== CL 17:1_18:1_18:2_18:1 ==

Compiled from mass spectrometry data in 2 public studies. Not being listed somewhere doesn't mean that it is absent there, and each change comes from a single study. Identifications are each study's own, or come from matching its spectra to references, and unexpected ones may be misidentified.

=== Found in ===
• A549 cells (Homo sapiens) [1 study]
• LS174T cells (Homo sapiens) [1 study]
• kidney (Mus musculus) [1 study]
• liver (Mus musculus) [1 study]